== Oryza sativa Os08g0541400 (peptidylprolyl isomerase) ==

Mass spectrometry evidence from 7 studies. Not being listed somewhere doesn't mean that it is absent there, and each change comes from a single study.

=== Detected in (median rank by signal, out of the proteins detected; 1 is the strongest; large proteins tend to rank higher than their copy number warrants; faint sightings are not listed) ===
- seedling [rank 380 of 4200 (1 study)]
- leaf [rank 840 of 7500 (5 studies, 340 to 2100)]
- leaf (Oryza sativa with Schizotetranychus oryzae) [rank 310 of 510 (1 study)]
- shoot [rank 1000 of 4300 (1 study)]
- shoot (Oryza sativa with Rhizoctonia solani) [rank 1100 of 4300 (1 study)]